## TG 16:0_10:0_18:1

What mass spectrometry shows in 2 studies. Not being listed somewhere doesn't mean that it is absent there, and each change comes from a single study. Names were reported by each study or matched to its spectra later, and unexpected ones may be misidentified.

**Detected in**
• blood plasma (Homo sapiens): 1 study
• lung (Mus musculus): 1 study
• lung (Mus musculus with Mycobacterium tuberculosis): 1 study